**Chlamydomonas reinhardtii Gclp1 – Gamma carbonic anhydrase**

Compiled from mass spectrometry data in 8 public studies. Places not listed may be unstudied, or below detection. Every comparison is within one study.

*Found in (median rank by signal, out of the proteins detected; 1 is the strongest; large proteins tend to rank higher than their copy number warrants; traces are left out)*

cultured cells; rank 680 of 1300 (6 studies, 320 to 960)

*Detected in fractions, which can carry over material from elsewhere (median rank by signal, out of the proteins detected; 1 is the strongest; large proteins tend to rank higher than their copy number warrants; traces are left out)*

cultured cells, mitochondria; rank 69 of 600 (1 study)
cultured cells, membranes; rank 270 of 1800 (1 study)
cultured cells, thylakoids; rank 510 of 2200 (1 study)